**NDRG3, Protein NDRG3, Sus scrofa**

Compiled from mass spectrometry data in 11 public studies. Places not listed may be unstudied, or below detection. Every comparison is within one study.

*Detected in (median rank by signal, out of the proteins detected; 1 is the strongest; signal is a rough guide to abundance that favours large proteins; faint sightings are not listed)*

- cerebral cortex; rank 720 of 4600 (1 study)
- caudate nucleus; rank 1100 of 5100 (1 study)
- pancreas; rank 2000 of 6500 (2 studies, 1600 to 2400)
- sperm; rank 1000 of 1800 (1 study)
- sperm; rank 1100 of 1700 (1 study)
- pancreatic ductal organoids; rank 2600 of 8300 (1 study)
- pituitary gland; rank 2600 of 6400 (1 study)
- lung; rank 2500 of 4600 (1 study)
- peripheral blood mononuclear cells; rank 1900 of 2800 (1 study)
- lung; rank 3100 of 6100 (1 study)
- anterior pituitary cells; rank 3400 of 6400 (1 study)